## Proteins in aqueous humor of human cataract patients without high myopia (1 to 392 of 784)

Aqueous humor is the clear fluid filling the front chamber of the eye, between the cornea and the lens. It is made by the ciliary body and carries nutrients to the lens and cornea. These samples were drawn from the anterior chamber during cataract surgery with lens implantation, in patients who did not have high myopia, and serve as the non-myopic reference for the study.

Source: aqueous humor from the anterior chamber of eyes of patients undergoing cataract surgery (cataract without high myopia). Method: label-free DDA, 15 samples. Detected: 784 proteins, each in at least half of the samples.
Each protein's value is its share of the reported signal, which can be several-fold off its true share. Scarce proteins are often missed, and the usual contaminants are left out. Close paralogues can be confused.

1. ALB (Albumin) [P02768] | 550000 ppm
2. TF (Serotransferrin) [P02787] | 150000 ppm
3. IGHG1 (Immunoglobulin heavy constant gamma 1) [P01857] | 36000 ppm
4. SERPINF1 (Pigment epithelium-derived factor) [P36955] | 25000 ppm
5. SERPINA1 (Alpha-1-antitrypsin) [P01009] | 22000 ppm
6. HPX (Hemopexin) [P02790] | 18000 ppm
7. PTGDS (Prostaglandin-H2 D-isomerase) [P41222] | 11000 ppm
8. APOA1 (Apolipoprotein A-I) [P02647] | 8900 ppm
9. C3 (Complement C3) [P01024] | 8200 ppm
10. P0DOX8 (Immunoglobulin lambda-1 light chain) | 7100 ppm
11. CP (Ceruloplasmin) [P00450] | 6900 ppm
12. ORM1 (Alpha-1-acid glycoprotein 1) [P02763] | 6900 ppm
13. GC (Vitamin D-binding protein) [P02774] | 6400 ppm
14. CST3 (Cystatin-C) [P01034] | 5500 ppm
15. C4A (Complement C4-A) [P0C0L4] | 5300 ppm
16. IGHG2 (Immunoglobulin heavy constant gamma 2) [P01859] | 5200 ppm
17. A2M (Alpha-2-macroglobulin) [P01023] | 4200 ppm
18. CLU (Clusterin) [P10909] | 3800 ppm
19. SERPINC1 (Antithrombin-III) [P01008] | 3700 ppm
20. SERPING1 (Plasma protease C1 inhibitor) [P05155] | 3000 ppm
21. IGHG3 (Immunoglobulin heavy constant gamma 3) [P01860] | 2900 ppm
22. TTR (Transthyretin) [P02766] | 2800 ppm
23. P0DOX7 (Immunoglobulin kappa light chain) | 2700 ppm
24. FBN1 (Fibrillin-1) [P35555] | 2600 ppm
25. GPX3 (Glutathione peroxidase 3) [P22352] | 2400 ppm
26. ENPP2 (Autotaxin) [Q13822] | 2300 ppm
27. CLSTN1 (Calsyntenin-1) [O94985] | 2200 ppm
28. IGHA1 (Immunoglobulin heavy constant alpha 1) [P01876] | 2200 ppm
29. SERPINA3 (Alpha-1-antichymotrypsin) [P01011] | 2100 ppm
30. RBP3 (Retinol-binding protein 3) [P10745] | 2100 ppm
31. APOH (Beta-2-glycoprotein 1) [P02749] | 2100 ppm
32. RNASE4 (Ribonuclease 4) [P34096] | 2000 ppm
33. RNASE1 (Ribonuclease pancreatic) [P07998] | 1900 ppm
34. EFEMP1 (EGF-containing fibulin-like extracellular matrix protein 1) [Q12805] | 1800 ppm
35. A1BG (Alpha-1B-glycoprotein) [P04217] | 1800 ppm
36. AHSG (Alpha-2-HS-glycoprotein) [P02765] | 1700 ppm
37. PLG (Plasminogen) [P00747] | 1700 ppm
38. ORM2 (Alpha-1-acid glycoprotein 2) [P19652] | 1600 ppm
39. APOE (Apolipoprotein E) [P02649] | 1400 ppm
40. DKK3 (Dickkopf-related protein 3) [Q9UBP4] | 1400 ppm
41. CFB (Complement factor B) [P00751] | 1400 ppm
42. APOA2 (Apolipoprotein A-II) [P02652] | 1400 ppm
43. IGHG4 (Immunoglobulin heavy constant gamma 4) [P01861] | 1300 ppm
44. HP (Haptoglobin) [P00738] | 1300 ppm
45. ITIH2 (Inter-alpha-trypsin inhibitor heavy chain H2) [P19823] | 1300 ppm
46. GSN (Gelsolin) [P06396] | 1200 ppm
47. SPP1 (Osteopontin) [P10451] | 1200 ppm
48. CPE (Carboxypeptidase E) [P16870] | 1200 ppm
49. IGLC2 (Immunoglobulin lambda constant 2) [P0DOY2] | 1200 ppm
50. APOA4 (Apolipoprotein A-IV) [P06727] | 1100 ppm
51. B2M (Beta-2-microglobulin) [P61769] | 1100 ppm
52. AZGP1 (Zinc-alpha-2-glycoprotein) [P25311] | 1100 ppm
53. C2 (Complement C2) [P06681] | 1000 ppm
54. APLP2 (Amyloid beta precursor like protein 2) [Q06481] | 980 ppm
55. IGKC (Immunoglobulin kappa constant) [P01834] | 970 ppm
56. LYZ (Lysozyme C) [P61626] | 970 ppm
57. HRG (Histidine-rich glycoprotein) [P04196] | 890 ppm
58. C8B (Complement component C8 beta chain) [P07358] | 860 ppm
59. KNG1 (Kininogen-1) [P01042] | 840 ppm
60. CTSD (Cathepsin D) [P07339] | 790 ppm
61. CFI (Complement factor I) [P05156] | 780 ppm
62. PSAP (Prosaposin) [P07602] | 780 ppm
63. ITIH1 (Inter-alpha-trypsin inhibitor heavy chain H1) [P19827] | 760 ppm
64. AFM (Afamin) [P43652] | 720 ppm
65. CFH (Complement factor H) [P08603] | 700 ppm
66. IGFBP7 (Insulin-like growth factor-binding protein 7) [Q16270] | 680 ppm
67. APOD (Apolipoprotein D) [P05090] | 640 ppm
68. IGFBP6 (Insulin-like growth factor-binding protein 6) [P24592] | 630 ppm
69. NPC2 (NPC intracellular cholesterol transporter 2) [P61916] | 630 ppm
70. NUCB1 (Nucleobindin-1) [Q02818] | 600 ppm
71. CHI3L1 (Chitinase-3-like protein 1) [P36222] | 600 ppm
72. TGFBI (Transforming growth factor-beta-induced protein ig-h3) [Q15582] | 590 ppm
73. PCSK2 (Neuroendocrine convertase 2) [P16519] | 550 ppm
74. OPTC (Opticin) [Q9UBM4] | 540 ppm
75. SEMA7A (Semaphorin-7A) [O75326] | 490 ppm
76. AGT (Angiotensinogen) [P01019] | 490 ppm
77. CRTAC1 (Cartilage acidic protein 1) [Q9NQ79] | 480 ppm
78. IGKV3-20 (Immunoglobulin kappa variable 3-20) [P01619] | 470 ppm
79. HSPG2 (Basement membrane-specific heparan sulfate proteoglycan core protein) [P98160] | 460 ppm
80. RBP4 (Retinol-binding protein 4) [P02753] | 450 ppm
81. P0DOX2 (Immunoglobulin alpha-2 heavy chain) | 440 ppm
82. F2 (Prothrombin) [P00734] | 430 ppm
83. SPON1 (Spondin-1) [Q9HCB6] | 430 ppm
84. B4GAT1 (Beta-1,4-glucuronyltransferase 1) [O43505] | 400 ppm
85. APP (Amyloid-beta precursor protein) [P05067] | 380 ppm
86. CHL1 (Neural cell adhesion molecule L1-like protein) [O00533] | 380 ppm
87. LRG1 (Leucine-rich alpha-2-glycoprotein) [P02750] | 380 ppm
88. SOD1 (Superoxide dismutase [Cu-Zn]) [P00441] | 370 ppm
89. FCGBP (IgGFc-binding protein) [Q9Y6R7] | 370 ppm
90. CHGB (Secretogranin-1) [P05060] | 360 ppm
91. SPARCL1 (SPARC-like protein 1) [Q14515] | 360 ppm
92. IGKV2-29 (Immunoglobulin kappa variable 2-29) [A2NJV5] | 350 ppm
93. LGALS3BP (Galectin-3-binding protein) [Q08380] | 350 ppm
94. IGHV4-34 (Immunoglobulin heavy variable 4-34) [P06331] | 350 ppm
95. C4B (Complement C4-B) [P0C0L5] | 340 ppm
96. CPAMD8 (C3 and PZP-like alpha-2-macroglobulin domain-containing protein 8) [Q8IZJ3] | 340 ppm
97. SERPINA4 (Kallistatin) [P29622] | 330 ppm
98. C9 (Complement component C9) [P02748] | 330 ppm
99. SERPINA6 (Corticosteroid-binding globulin) [P08185] | 330 ppm
100. LUM (Lumican) [P51884] | 320 ppm
101. FBLN1 (Fibulin-1) [P23142] | 310 ppm
102. CNTN1 (Contactin-1) [Q12860] | 310 ppm
103. SOD3 (Extracellular superoxide dismutase [Cu-Zn]) [P08294] | 300 ppm
104. CRYGS (Gamma-crystallin S) [P22914] | 300 ppm
105. CFD (Complement factor D) [P00746] | 300 ppm
106. FAM3C (Protein FAM3C) [Q92520] | 290 ppm
107. IGHV3-30-5 (Immunoglobulin heavy variable 3-30-5) [P0DP03] | 290 ppm
108. ITIH4 (Inter-alpha-trypsin inhibitor heavy chain H4) [Q14624] | 280 ppm
109. C1S (Complement C1s subcomponent) [P09871] | 270 ppm
110. APLP1 (Amyloid beta precursor like protein 1) [P51693] | 270 ppm
111. F5 (Coagulation factor V) [P12259] | 270 ppm
112. IGKV3-7 (Probable non-functional immunoglobulin kappa variable 3-7) [A0A075B6H7] | 270 ppm
113. IGHV3-7 (Immunoglobulin heavy variable 3-7) [P01780] | 270 ppm
114. CLEC3B (Tetranectin) [P05452] | 260 ppm
115. C1R (Complement C1r subcomponent) [P00736] | 260 ppm
116. WIF1 (Wnt inhibitory factor 1) [Q9Y5W5] | 250 ppm
117. ITIH5 (Inter-alpha-trypsin inhibitor heavy chain H5) [Q86UX2] | 250 ppm
118. PLOD1 (Procollagen-lysine,2-oxoglutarate 5-dioxygenase 1) [Q02809] | 240 ppm
119. SERPINF2 (Alpha-2-antiplasmin) [P08697] | 240 ppm
120. FSTL1 (Follistatin-related protein 1) [Q12841] | 240 ppm
121. IGKV3D-11 (Immunoglobulin kappa variable 3D-11) [A0A0A0MRZ8] | 240 ppm
122. TPP1 (Tripeptidyl-peptidase 1) [O14773] | 230 ppm
123. AMBP (Protein AMBP) [P02760] | 230 ppm
124. ECM1 (Extracellular matrix protein 1) [Q16610] | 230 ppm
125. IL6ST (Interleukin-6 receptor subunit beta) [P40189] | 230 ppm
126. CDH2 (Cadherin-2) [P19022] | 230 ppm
127. VTN (Vitronectin) [P04004] | 220 ppm
128. IGKV4-1 (Immunoglobulin kappa variable 4-1) [P06312] | 220 ppm
129. IGHV3-72 (Immunoglobulin heavy variable 3-72) [A0A0B4J1Y9] | 210 ppm
130. CRYGC (Gamma-crystallin C) [P07315] | 210 ppm
131. SPOCK1 (Testican-1) [Q08629] | 210 ppm
132. LTBP2 (Latent-transforming growth factor beta-binding protein 2) [Q14767] | 200 ppm
133. FN1 (Fibronectin) [P02751] | 200 ppm
134. C7 (Complement component C7) [P10643] | 190 ppm
135. LRP2 (Low-density lipoprotein receptor-related protein 2) [P98164] | 190 ppm
136. IGHV3-43D (Immunoglobulin heavy variable 3-43D) [P0DP04] | 190 ppm
137. AGRN (Agrin) [O00468] | 190 ppm
138. SERPINA7 (Thyroxine-binding globulin) [P05543] | 190 ppm
139. DSP (Desmoplakin) [P15924] | 190 ppm
140. SEZ6 (Seizure protein 6 homolog) [Q53EL9] | 180 ppm
141. IGHV6-1 (Immunoglobulin heavy variable 6-1) [A0A0B4J1U7] | 170 ppm
142. SPARC (SPARC) [P09486] | 170 ppm
143. NUCB2 (Nucleobindin-2) [P80303] | 170 ppm
144. TIMP1 (Metalloproteinase inhibitor 1) [P01033] | 170 ppm
145. CFHR1 (Complement factor H-related protein 1) [Q03591] | 170 ppm
146. SERPINI1 (Neuroserpin) [Q99574] | 170 ppm
147. MYOC (Myocilin) [Q99972] | 160 ppm
148. TPI1 (Triosephosphate isomerase) [P60174] | 160 ppm
149. BTD (Biotinidase) [P43251] | 160 ppm
150. ALDH3A1 (Aldehyde dehydrogenase, dimeric NADP-preferring) [P30838] | 160 ppm
151. HEXB (Beta-hexosaminidase subunit beta) [P07686] | 150 ppm
152. C5 (Complement C5) [P01031] | 140 ppm
153. PEBP4 (Phosphatidylethanolamine-binding protein 4) [Q96S96] | 140 ppm
154. SPOCK2 (Testican-2) [Q92563] | 140 ppm
155. PAPPA2 (Pappalysin-2) [Q9BXP8] | 140 ppm
156. MAN2A2 (Alpha-mannosidase 2x) [P49641] | 140 ppm
157. PCOLCE (Procollagen C-endopeptidase enhancer 1) [Q15113] | 130 ppm
158. SERPIND1 (Heparin cofactor 2) [P05546] | 130 ppm
159. COL18A1 (Collagen alpha-1(XVIII) chain) [P39060] | 130 ppm
160. ANG (Angiogenin) [P03950] | 130 ppm
161. COL6A1 (Collagen alpha-1(VI) chain) [P12109] | 130 ppm
162. MMP2 (72 kDa type IV collagenase) [P08253] | 120 ppm
163. IGFBP4 (Insulin-like growth factor-binding protein 4) [P22692] | 120 ppm
164. FRZB (Secreted frizzled-related protein 3) [Q92765] | 120 ppm
165. QSOX1 (Sulfhydryl oxidase 1) [O00391] | 120 ppm
166. CHGA (Chromogranin-A) [P10645] | 120 ppm
167. RELN (Reelin) [P78509] | 120 ppm
168. ACTB (Actin, cytoplasmic 1) [P60709] | 120 ppm
169. F12 (Coagulation factor XII) [P00748] | 120 ppm
170. APOC1 (Apolipoprotein C-I) [P02654] | 110 ppm
171. PLXNB2 (Plexin-B2) [O15031] | 110 ppm
172. TKT (Transketolase) [P29401] | 110 ppm
173. IGHV1-3 (Immunoglobulin heavy variable 1-3) [A0A0C4DH29] | 110 ppm
174. ATRN (Attractin) [O75882] | 110 ppm
175. PAM (Peptidyl-glycine alpha-amidating monooxygenase) [P19021] | 110 ppm
176. VGF (Neurosecretory protein VGF) [O15240] | 110 ppm
177. PGLYRP2 (N-acetylmuramoyl-L-alanine amidase) [Q96PD5] | 100 ppm, found in 14 of 15
178. IGLV1-47 (Immunoglobulin lambda variable 1-47) [P01700] | 100 ppm
179. TMSB4X (Thymosin beta-4) [P62328] | 100 ppm
180. C8A (Complement component C8 alpha chain) [P07357] | 100 ppm
181. NCAM1 (Neural cell adhesion molecule 1) [P13591] | 100 ppm
182. SCG3 (Secretogranin-3) [Q8WXD2] | 100 ppm
183. NRCAM (Neuronal cell adhesion molecule) [Q92823] | 100 ppm
184. VASN (Vasorin) [Q6EMK4] | 99 ppm
185. CADM1 (Cell adhesion molecule 1) [Q9BY67] | 98 ppm
186. ENO1 (Alpha-enolase) [P06733] | 98 ppm
187. IGHM (Immunoglobulin heavy constant mu) [P01871] | 97 ppm
188. FGA (Fibrinogen alpha chain) [P02671] | 97 ppm
189. COL9A2 (Collagen alpha-2(IX) chain) [Q14055] | 97 ppm
190. CTSL (Procathepsin L) [P07711] | 95 ppm
191. RS1 (Retinoschisin) [O15537] | 95 ppm
192. ITM2B (Integral membrane protein 2B) [Q9Y287] | 94 ppm
193. HBA1 (Hemoglobin subunit alpha) [P69905] | 94 ppm
194. LMAN2 (Vesicular integral-membrane protein VIP36) [Q12907] | 94 ppm
195. COLEC12 (Collectin-12) [Q5KU26] | 93 ppm
196. CTSB (Cathepsin B) [P07858] | 91 ppm
197. SIRPA (Tyrosine-protein phosphatase non-receptor type substrate 1) [P78324] | 91 ppm
198. IMPG1 (Interphotoreceptor matrix proteoglycan 1) [Q17R60] | 90 ppm
199. APCS (Serum amyloid P-component) [P02743] | 89 ppm
200. NRXN3 (Neurexin-3) [Q9Y4C0] | 89 ppm
201. LTF (Lactotransferrin) [P02788] | 89 ppm
202. IGHV1-2 (Immunoglobulin heavy variable 1-2) [P23083] | 88 ppm
203. CHRDL1 (Chordin-like protein 1) [Q9BU40] | 88 ppm
204. IGLV7-46 (Immunoglobulin lambda variable 7-46) [A0A075B6I9] | 87 ppm
205. CDH6 (Cadherin-6) [P55285] | 86 ppm, found in 13 of 15
206. CA3 (Carbonic anhydrase 3) [P07451] | 86 ppm
207. ASAH1 (Acid ceramidase) [Q13510] | 85 ppm
208. FGB (Fibrinogen beta chain) [P02675] | 85 ppm
209. MFAP4 (Microfibril-associated glycoprotein 4) [P55083] | 85 ppm
210. NELL2 (Protein kinase C-binding protein NELL2) [Q99435] | 85 ppm
211. P4HB (Protein disulfide-isomerase) [P07237] | 84 ppm
212. SCG2 (Secretogranin-2) [P13521] | 83 ppm
213. CPB2 (Carboxypeptidase B2) [Q96IY4] | 82 ppm
214. C6 (Complement component C6) [P13671] | 81 ppm
215. GNS (N-acetylglucosamine-6-sulfatase) [P15586] | 79 ppm
216. FSTL5 (Follistatin-related protein 5) [Q8N475] | 78 ppm
217. CD59 (CD59 glycoprotein) [P13987] | 78 ppm
218. HSPA1A (Heat shock 70 kDa protein 1A) [P0DMV8] | 77 ppm
219. PKM (Pyruvate kinase PKM) [P14618] | 77 ppm
220. NBL1 (Neuroblastoma suppressor of tumorigenicity 1) [P41271] | 76 ppm
221. CD44 (CD44 antigen) [P16070] | 75 ppm
222. FGG (Fibrinogen gamma chain) [P02679] | 74 ppm
223. FMOD (Fibromodulin) [Q06828] | 74 ppm
224. CTSZ (Cathepsin Z) [Q9UBR2] | 74 ppm
225. PRDX2 (Peroxiredoxin-2) [P32119] | 72 ppm
226. GGH (Gamma-glutamyl hydrolase) [Q92820] | 72 ppm
227. COL9A1 (Collagen alpha-1(IX) chain) [P20849] | 71 ppm
228. PPIA (Peptidyl-prolyl cis-trans isomerase A) [P62937] | 71 ppm
229. IGFBP5 (Insulin-like growth factor-binding protein 5) [P24593] | 70 ppm
230. GALNT2 (Polypeptide N-acetylgalactosaminyltransferase 2) [Q10471] | 70 ppm
231. SCG5 (Neuroendocrine protein 7B2) [P05408] | 70 ppm
232. JUP (Junction plakoglobin) [P14923] | 70 ppm
233. IGHV3-49 (Immunoglobulin heavy variable 3-49) [A0A0A0MS15] | 68 ppm
234. CALR (Calreticulin) [P27797] | 67 ppm
235. IGFBP2 (Insulin-like growth factor-binding protein 2) [P18065] | 66 ppm
236. CD14 (Monocyte differentiation antigen CD14) [P08571] | 66 ppm
237. SIAE (Sialate O-acetylesterase) [Q9HAT2] | 65 ppm
238. UBA52 (Ubiquitin-ribosomal protein eL40 fusion protein) [P62987] | 63 ppm
239. BCAN (Brevican core protein) [Q96GW7] | 62 ppm
240. CD55 (Complement decay-accelerating factor) [P08174] | 62 ppm
241. CA2 (Carbonic anhydrase 2) [P00918] | 61 ppm
242. CNDP1 (Beta-Ala-His dipeptidase) [Q96KN2] | 61 ppm
243. S100A4 (Protein S100-A4) [P26447] | 60 ppm
244. KERA (Keratocan) [O60938] | 60 ppm
245. SERPINA5 (Plasma serine protease inhibitor) [P05154] | 60 ppm
246. CTBS (Di-N-acetylchitobiase) [Q01459] | 59 ppm
247. PLXDC2 (Plexin domain-containing protein 2) [Q6UX71] | 59 ppm
248. IGLV3-19 (Immunoglobulin lambda variable 3-19) [P01714] | 59 ppm
249. APOB (Apolipoprotein B-100) [P04114] | 59 ppm
250. SELENBP1 (Methanethiol oxidase) [Q13228] | 59 ppm
251. IGLV3-25 (Immunoglobulin lambda variable 3-25) [P01717] | 59 ppm
252. EFEMP2 (EGF-containing fibulin-like extracellular matrix protein 2) [O95967] | 58 ppm, found in 14 of 15
253. IGHV4-28 (Immunoglobulin heavy variable 4-28) [A0A0C4DH34] | 58 ppm
254. THBS4 (Thrombospondin-4) [P35443] | 58 ppm
255. ALDH1A1 (Aldehyde dehydrogenase 1A1) [P00352] | 57 ppm
256. THBS1 (Thrombospondin-1) [P07996] | 57 ppm
257. SAA4 (Serum amyloid A-4 protein) [P35542] | 55 ppm
258. DEFA1 (Neutrophil defensin 1) [P59665] | 55 ppm
259. CAT (Catalase) [P04040] | 54 ppm
260. PGAM1 (Phosphoglycerate mutase 1) [P18669] | 54 ppm
261. ABI3BP (Target of Nesh-SH3) [Q7Z7G0] | 54 ppm
262. ACHE (Acetylcholinesterase) [P22303] | 54 ppm, found in 14 of 15
263. PRELP (Prolargin) [P51888] | 53 ppm
264. ALDOA (Fructose-bisphosphate aldolase A) [P04075] | 53 ppm
265. IGFALS (Insulin-like growth factor-binding protein complex acid labile subunit) [P35858] | 53 ppm
266. SLC3A2 (Amino acid transporter heavy chain SLC3A2) [P08195] | 53 ppm
267. PROS1 (Vitamin K-dependent protein S) [P07225] | 51 ppm, found in 14 of 15
268. QPCT (Glutaminyl-peptide cyclotransferase) [Q16769] | 51 ppm
269. PEBP1 (Phosphatidylethanolamine-binding protein 1) [P30086] | 51 ppm
270. IGLV8-61 (Immunoglobulin lambda variable 8-61) [A0A075B6I0] | 51 ppm, found in 14 of 15
271. DCN (Decorin) [P07585] | 51 ppm
272. LAMP2 (Lysosome-associated membrane glycoprotein 2) [P13473] | 50 ppm
273. CFL1 (Cofilin-1) [P23528] | 50 ppm
274. RCN1 (Reticulocalbin-1) [Q15293] | 50 ppm
275. IGHV5-10-1 (Immunoglobulin heavy variable 5-10-1) [A0A0J9YXX1] | 50 ppm
276. LSAMP (Limbic system-associated membrane protein) [Q13449] | 49 ppm
277. IGLV1-51 (Immunoglobulin lambda variable 1-51) [P01701] | 49 ppm
278. TIMP2 (Metalloproteinase inhibitor 2) [P16035] | 48 ppm
279. PIK3IP1 (Phosphoinositide-3-kinase-interacting protein 1) [Q96FE7] | 47 ppm
280. DPP3 (Dipeptidyl peptidase 3) [Q9NY33] | 47 ppm
281. KLKB1 (Plasma kallikrein) [P03952] | 47 ppm
282. SELENOP (Selenoprotein P) [P49908] | 46 ppm
283. S100A6 (Protein S100-A6) [P06703] | 46 ppm
284. CRYBB2 (Beta-crystallin B2) [P43320] | 45 ppm
285. PRDX1 (Peroxiredoxin-1) [Q06830] | 45 ppm
286. YWHAZ (14-3-3 protein zeta/delta) [P63104] | 44 ppm
287. SEMA4B (Semaphorin-4B) [Q9NPR2] | 44 ppm
288. PTPRZ1 (Receptor-type tyrosine-protein phosphatase zeta) [P23471] | 44 ppm
289. VCAN (Versican core protein) [P13611] | 43 ppm
290. TXN (Thioredoxin) [P10599] | 43 ppm
291. RNASET2 (Ribonuclease T2) [O00584] | 43 ppm
292. NFASC (Neurofascin) [O94856] | 43 ppm
293. GPI (Glucose-6-phosphate isomerase) [P06744] | 43 ppm
294. C8G (Complement component C8 gamma chain) [P07360] | 43 ppm, found in 14 of 15
295. CA1 (Carbonic anhydrase 1) [P00915] | 42 ppm
296. COL1A2 (Collagen alpha-2(I) chain) [P08123] | 42 ppm
297. P0DOX3 (Immunoglobulin delta heavy chain) | 42 ppm
298. GRN (Progranulin) [P28799] | 42 ppm
299. GAPDH (Glyceraldehyde-3-phosphate dehydrogenase) [P04406] | 42 ppm
300. GAS6 (Growth arrest-specific protein 6) [Q14393] | 40 ppm, found in 13 of 15
301. LCN2 (Neutrophil gelatinase-associated lipocalin) [P80188] | 39 ppm
302. ANGPTL7 (Angiopoietin-related protein 7) [O43827] | 39 ppm
303. RARRES2 (Retinoic acid receptor responder protein 2) [Q99969] | 39 ppm
304. CADM2 (Cell adhesion molecule 2) [Q8N3J6] | 39 ppm
305. LDHA (L-lactate dehydrogenase A chain) [P00338] | 39 ppm
306. NTM (Neurotrimin) [Q9P121] | 38 ppm
307. PLBD2 (Putative phospholipase B-like 2) [Q8NHP8] | 38 ppm
308. GM2A (Ganglioside GM2 activator) [P17900] | 38 ppm, found in 14 of 15
309. PRNP (Major prion protein) [P04156] | 37 ppm
310. PTN (Pleiotrophin) [P21246] | 37 ppm
311. DAG1 (Dystroglycan 1) [Q14118] | 37 ppm
312. IGKV3D-20 (Immunoglobulin kappa variable 3D-20) [A0A0C4DH25] | 37 ppm, found in 14 of 15
313. OAF (Out at first protein homolog) [Q86UD1] | 37 ppm, found in 13 of 15
314. MST1 (Hepatocyte growth factor-like protein) [P26927] | 36 ppm, found in 14 of 15
315. CPQ (Carboxypeptidase Q) [Q9Y646] | 36 ppm
316. PLTP (Phospholipid transfer protein) [P55058] | 36 ppm
317. PAPLN (Papilin) [O95428] | 36 ppm
318. IGLV3-10 (Immunoglobulin lambda variable 3-10) [A0A075B6K4] | 36 ppm
319. CRYGD (Gamma-crystallin D) [P07320] | 36 ppm
320. ITIH3 (Inter-alpha-trypsin inhibitor heavy chain H3) [Q06033] | 35 ppm
321. CREG1 (Protein CREG1) [O75629] | 35 ppm
322. PCSK1N (ProSAAS) [Q9UHG2] | 35 ppm
323. SCUBE1 (Signal peptide, CUB and EGF-like domain-containing protein 1) [Q8IWY4] | 35 ppm
324. RTBDN (Retbindin) [Q9BSG5] | 34 ppm
325. DNASE2 (Deoxyribonuclease-2-alpha) [O00115] | 34 ppm
326. HSPA13 (Heat shock 70 kDa protein 13) [P48723] | 34 ppm
327. NAGA (Alpha-N-acetylgalactosaminidase) [P17050] | 34 ppm
328. TWSG1 (Twisted gastrulation protein homolog 1) [Q9GZX9] | 34 ppm
329. HEXA (Beta-hexosaminidase subunit alpha) [P06865] | 34 ppm
330. JCHAIN (Immunoglobulin J chain) [P01591] | 34 ppm
331. HSPA8 (Heat shock cognate 71 kDa protein) [P11142] | 33 ppm
332. ANXA2 (Annexin A2) [P07355] | 32 ppm
333. HABP2 (Factor VII-activating protease) [Q14520] | 32 ppm, found in 14 of 15
334. SDF4 (45 kDa calcium-binding protein) [Q9BRK5] | 32 ppm
335. MEGF8 (Multiple epidermal growth factor-like domains protein 8) [Q7Z7M0] | 32 ppm
336. SPINK4 (Serine protease inhibitor Kazal-type 4) [O60575] | 31 ppm
337. IGKV1-12 (Immunoglobulin kappa variable 1-12) [A0A0C4DH73] | 31 ppm
338. NEO1 (Neogenin) [Q92859] | 31 ppm
339. IGKV1-5 (Immunoglobulin kappa variable 1-5) [P01602] | 31 ppm
340. IGKV3D-15 (Immunoglobulin kappa variable 3D-15) [A0A087WSY6] | 30 ppm
341. IDS (Iduronate 2-sulfatase) [P22304] | 30 ppm
342. ISLR (Immunoglobulin superfamily containing leucine-rich repeat protein) [O14498] | 30 ppm
343. HGFAC (Hepatocyte growth factor activator serine protease) [Q04756] | 30 ppm
344. CDHR1 (Cadherin-related family member 1) [Q96JP9] | 30 ppm
345. GPR37 (Prosaposin receptor GPR37) [O15354] | 30 ppm
346. FABP5 (Fatty acid-binding protein 5) [Q01469] | 30 ppm
347. GSTP1 (Glutathione S-transferase P) [P09211] | 29 ppm
348. VIM (Vimentin) [P08670] | 29 ppm
349. CLSTN3 (Calsyntenin-3) [Q9BQT9] | 29 ppm
350. SEMA3A (Semaphorin-3A) [Q14563] | 28 ppm
351. COL1A1 (Collagen alpha-1(I) chain) [P02452] | 28 ppm
352. SHISA5 (Protein shisa-5) [Q8N114] | 28 ppm
353. FUCA2 (Plasma alpha-L-fucosidase) [Q9BTY2] | 28 ppm
354. PON1 (Serum paraoxonase/arylesterase 1) [P27169] | 28 ppm, found in 14 of 15
355. NEGR1 (Neuronal growth regulator 1) [Q7Z3B1] | 28 ppm
356. IGLV2-8 (Immunoglobulin lambda variable 2-8) [P01709] | 27 ppm
357. ATP6AP1 (V-type proton ATPase subunit S1) [Q15904] | 27 ppm, found in 13 of 15
358. PPIB (Peptidyl-prolyl cis-trans isomerase B) [P23284] | 26 ppm
359. FETUB (Fetuin-B) [Q9UGM5] | 26 ppm
360. IGKV2D-24 (Probable non-functional immunoglobulin kappa variable 2D-24) [A0A075B6R9] | 26 ppm
361. YWHAB (14-3-3 protein beta/alpha) [P31946] | 26 ppm
362. PRDX6 (Peroxiredoxin-6) [P30041] | 26 ppm, found in 12 of 15
363. CA14 (Carbonic anhydrase 14) [Q9ULX7] | 26 ppm
364. CARTPT (Cocaine- and amphetamine-regulated transcript protein) [Q16568] | 26 ppm
365. CUTA (Protein CutA) [O60888] | 25 ppm
366. IGKV1-8 (Immunoglobulin kappa variable 1-8) [A0A0C4DH67] | 25 ppm
367. SERPINE3 (Serpin E3) [A8MV23] | 25 ppm
368. IGHV3-43 (Immunoglobulin heavy variable 3-43) [A0A0B4J1X8] | 25 ppm
369. SEMA3B (Semaphorin-3B) [Q13214] | 25 ppm
370. LAMP1 (Lysosome-associated membrane glycoprotein 1) [P11279] | 24 ppm
371. IGHV3-64 (Immunoglobulin heavy variable 3-64) [A0A075B6Q5] | 23 ppm
372. LDHB (L-lactate dehydrogenase B chain) [P07195] | 23 ppm
373. DPP7 (Dipeptidyl peptidase 2) [Q9UHL4] | 23 ppm
374. PRKCSH (Glucosidase 2 subunit beta) [P14314] | 23 ppm
375. H4C1 (Histone H4) [P62805] | 23 ppm, found in 14 of 15
376. GAA (Lysosomal alpha-glucosidase) [P10253] | 23 ppm
377. ARSB (Arylsulfatase B) [P15848] | 23 ppm
378. C1QC (Complement C1q subcomponent subunit C) [P02747] | 22 ppm, found in 14 of 15
379. GOT1 (Aspartate aminotransferase, cytoplasmic) [P17174] | 22 ppm
380. SLPI (Antileukoproteinase) [P03973] | 22 ppm
381. CLSTN2 (Calsyntenin-2) [Q9H4D0] | 22 ppm, found in 14 of 15
382. MDH1 (Malate dehydrogenase, cytoplasmic) [P40925] | 22 ppm
383. GOLM1 (Golgi membrane protein 1) [Q8NBJ4] | 22 ppm
384. COL2A1 (Collagen alpha-1(II) chain) [P02458] | 22 ppm
385. LRP1 (Prolow-density lipoprotein receptor-related protein 1) [Q07954] | 21 ppm
386. PZP (Pregnancy zone protein) [P20742] | 21 ppm
387. CALM1 (Calmodulin-1) [P0DP23] | 21 ppm
388. IGHV3-64D (Immunoglobulin heavy variable 3-64D) [A0A0J9YX35] | 21 ppm
389. FGFBP2 (Fibroblast growth factor-binding protein 2) [Q9BYJ0] | 21 ppm, found in 14 of 15
390. MFAP2 (Microfibrillar-associated protein 2) [P55001] | 21 ppm
391. PGK1 (Phosphoglycerate kinase 1) [P00558] | 20 ppm
392. TGFB2 (Transforming growth factor beta-2 proprotein) [P61812] | 20 ppm

Albumin and serotransferrin dominate, alongside immunoglobulins, protease inhibitors and complement, which reflects the plasma-derived make-up of this fluid. Proteins characteristic of ocular fluids also rank high, including pigment epithelium-derived factor, prostaglandin-H2 D-isomerase, cystatin-C, transthyretin and retinol-binding protein 3.